Mus musculus Ddx55 – ATP-dependent RNA helicase DDX55

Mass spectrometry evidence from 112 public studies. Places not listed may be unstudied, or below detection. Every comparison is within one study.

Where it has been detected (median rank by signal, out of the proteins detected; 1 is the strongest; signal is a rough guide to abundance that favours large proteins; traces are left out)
Hepa 1-6 cells [no. 1900 of 7800 (1 study)]
small cell lung cancer cells [no. 2000 of 5700 (1 study)]
activated CD4+ T cells [no. 1800 of 4600 (2 studies, 1700 to 1900)]
lymph node T cells [no. 2300 of 7000 (1 study)]
MH22a cells [no. 2300 of 6300 (1 study)]
Th17 cells [no. 2300 of 6000 (1 study)]
naive CD4+ T cells [no. 1900 of 4200 (2 studies, 1400 to 2400)]
spermatocytes [no. 2500 of 7000 (1 study)]
spleen B cells [no. 2400 of 5900 (2 studies)]
activated B cells [no. 2900 of 7800 (2 studies)]
E0771 cells [no. 2600 of 6000 (1 study)]
microglia [no. 3100 of 8500 (2 studies, 2800 to 3400)]
B16-F10 cells [no. 2900 of 7400 (1 study)]
Th2 cells [no. 3000 of 7200 (2 studies, 1000 to 4900)]
naive CD8+ T cells [no. 2400 of 4700 (2 studies, 2300 to 2500)]
KP-1 cells [no. 2200 of 3600 (1 study)]
B cells [no. 2800 of 6000 (3 studies, 2400 to 3200)]
CD8+ T cells [no. 3100 of 6800 (9 studies, middle half 2300 to 3300)]
colon epithelial cells [no. 3300 of 7700 (1 study)]
T cells [no. 3100 of 6800 (2 studies, 2800 to 3400)]
neural stem cells [no. 3000 of 6000 (2 studies, 1600 to 4400)]
natural killer cells [no. 2700 of 4600 (1 study)]
marginal zone B cells [no. 2800 of 4900 (1 study)]
splenic marginal zone B cells [no. 2800 of 4900 (1 study)]
embryonic stem cells [no. 3300 of 6600 (10 studies, middle half 3100 to 3800)]
CD4+ T cells [no. 3500 of 7100 (5 studies, 2400 to 5000)]
preMegE bone marrow progenitors [no. 2700 of 4200 (1 study)]
spinal cord macrophages [no. 3900 of 8400 (1 study)]
immortalized bone marrow-derived macrophages [no. 3100 of 5100 (1 study)]
activated splenocytes [no. 3100 of 5000 (1 study)]
IMG microglial cells [no. 3900 of 7700 (2 studies, 3100 to 4700)]
preCFU-E bone marrow progenitors [no. 3000 of 4400 (1 study)]
ML-1 cells [no. 3800 of 7000 (1 study)]
gastruloids [no. 3000 of 4400 (1 study)]
dentate gyrus [no. 3100 of 4700 (1 study)]
embryo [no. 3500 of 5700 (1 study)]
retinal progenitor cells [no. 3200 of 4700 (1 study)]
pluripotent stem cells [no. 3900 of 7000 (1 study)]
C2C12 cells [no. 4000 of 7200 (1 study)]
cytotoxic T cells [no. 3900 of 6700 (4 studies, 3500 to 4100)]
spleen [no. 4400 of 8100 (5 studies, 3700 to 4800)]
retina [no. 4100 of 7300 (1 study)]
thymus [no. 4300 of 7900 (2 studies, 4200 to 4400)]
immortalized macrophages [no. 3400 of 4900 (1 study)]
blood progenitor cells [no. 4500 of 8300 (1 study)]
NIH-3T3 cells [no. 4000 of 6200 (2 studies, 3700 to 4200)]
N9 microglia [no. 4000 of 6300 (1 study)]
lung adenocarcinoma cells [no. 3800 of 5500 (1 study)]
embryonic fibroblasts [no. 4400 of 7300 (8 studies, middle half 3600 to 5500)]
LM3 cells [no. 3900 of 5800 (1 study)]
bone marrow inflammatory monocytes [no. 4300 of 6700 (1 study)]
embryo head [no. 4500 of 7400 (1 study)]
γδT17 cells [no. 4200 of 6100 (1 study)]
hematopoietic progenitor cells [no. 4500 of 6600 (1 study)]
MutuDC cells [no. 4500 of 6400 (1 study)]
MIN6 cells [no. 5200 of 8300 (1 study)]
spermatogonia [no. 4800 of 7300 (1 study)]
posterior presomitic mesoderm [no. 5000 of 7800 (1 study)]
testis [no. 4900 of 7200 (1 study)]
anterior presomitic mesoderm [no. 5100 of 7500 (1 study)]
somites [no. 5200 of 7500 (1 study)]
glomeruli [no. 6100 of 9700 (1 study)]
hepatoma cells [no. 5800 of 8600 (1 study)]
brain [no. 7300 of 11000 (1 study)]

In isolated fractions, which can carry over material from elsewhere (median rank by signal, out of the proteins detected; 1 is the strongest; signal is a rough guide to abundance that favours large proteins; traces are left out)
embryonic stem cells, chromatin [no. 1600 of 7900 (1 study)]
embryonic stem cells, nucleus [no. 1900 of 6700 (1 study)]

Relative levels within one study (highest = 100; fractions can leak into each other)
fractions of neural stem cells: cytosol 100, whole 62, nucleus 39

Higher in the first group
8-cell embryo vs 4-cell embryo — mouse oocytes and preimplantation embryos — quantified only in 8-cell (n=3)
Usp30 knockout vs wild type, both restimulated with anti-CD3 for 4.5 h plus cycloheximide — in vitro activated cytotoxic T lymphocytes from mouse, maintained in IL-2 — 1.7× (n=4)
day 3 vs day 0 of reprogramming, wild-type — mouse embryonic fibroblasts and early iPSC colonies during reprogramming with Yamanaka factors — 1.5× (n=3)
day 3 vs day 0 of reprogramming, CYLD-deficient — mouse embryonic fibroblasts and early iPSC colonies during reprogramming with Yamanaka factors — 1.7× (n=3)
Lonp1 siRNA knockdown (48 h) vs non-targeting siRNA — immortalized mouse embryonic fibroblasts — quantified only in LONP1 KD (n=3)
Clpp knockout plus Lonp1 knockdown vs control — immortalized mouse embryonic fibroblasts — quantified only in CLPP KO + LONP1 KD (n=3)
serum/LIF steady state vs 2iL ground state — mouse E14Tg2a embryonic stem cells — 1.8× (n=3)
epiblast-like stem cells (72 h) vs 2iL ground state — mouse E14Tg2a embryonic stem cells — 1.7× (n=3)
2iL to serum/LIF for 1 day vs 2iL — mouse E14Tg2a embryonic stem cells — 1.6× (n=3)
2iL to serum/LIF for 3 days vs 2iL — mouse E14Tg2a embryonic stem cells — 1.8× (n=3)
wild-type Citrobacter rodentium infection vs uninfected — intestinal epithelial cells isolated from the colon of mice — 1.3× (n=2)
32 °C vs 37 °C, both in 350 mOsm/l medium — quiescent primary lung fibroblasts from mice, grown to confluence in culture — 1.7× (n=2)
siRNA knockdown vs negative control siRNA — cultured NG2-positive pericytes from mouse skin — 1.8× (n=3)

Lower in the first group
LPS and IL-4 (24 h) vs naive — CD19+ B cells sorted from lymph nodes of adult C57BL/6 mice — 1.6× (n=3)
anti-CD40 (40 h) vs naive — B cells purified from lymph nodes of adult C57BL/6 mice — 2× (n=3)
anti-CD40 + IL-4 (40 h) vs naive — B cells purified from lymph nodes of adult C57BL/6 mice — 2.9× (n=3)
anti-IgM (40 h) vs naive — B cells purified from lymph nodes of adult C57BL/6 mice — 2.5× (n=3)
anti-IgM + anti-CD40 (40 h) vs naive — B cells purified from lymph nodes of adult C57BL/6 mice — 2.2× (n=3); this study has 2 more such comparisons
Compound 27 Elovl1 inhibitor (5 days) vs vehicle — cytoplasmic fraction of bone marrow cells from INR leukemic mice co-cultured with bone marrow endothelial cells — 1.8× (n=3)
DSS colitis day 10 vs healthy — decellularized extracellular matrix of colon from mice — 1.9× (n=5)
DSS colitis day 80 vs healthy — decellularized extracellular matrix of colon from mice — 2× (n=5)
6-AN/Cys@ZIF-8 (24 h) vs untreated — mouse Hepa1-6 hepatoma cells — 1.5× (n=4)
IgE, IL-4 and IL-33 vs untreated — cultured primary mouse mast cells — 1.7× (n=4)
tirapazamine-resistant subline (kept in 5 µM tirapazamine) vs parental line — mouse MH22a hepatoma cells — 1.4× (n=3)
zygotene vs leptotene spermatocytes — sorted male germ cells from mouse testis — 3.2× (n=3)

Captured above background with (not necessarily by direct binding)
FUS pull-down vs control pull-down — affinity pull-downs from cultured mouse cells — 2.7× (n=4)
Biotin-pd7SK pull-down vs scrambled Biotin-scr control — streptavidin pull-downs with biotinylated RNA oligonucleotides from lysate of mouse NSC-34 cells — quantified only in 7SK pull-down (n=3)

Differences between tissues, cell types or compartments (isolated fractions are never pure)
nucleus vs whole cell input — mouse neural stem cells — 1.6× lower (n=4)
nucleus vs cytosol — mouse neural stem cells — 2.6× lower (n=4)

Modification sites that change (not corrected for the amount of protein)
S544 phosphorylation (Q6ZPL9): ruxolitinib and EPO vs EPO alone, wild-type JAK2 — mouse Ba/F3 pro-B cells expressing JAK2 — 1.6× lower (n=4)
S544 phosphorylation (Q6ZPL9): day 3 vs day 1 after plating, Erk1 R84H — mouse NIH3T3 cell clones stably expressing human Erk1 — 1.7× higher (n=3)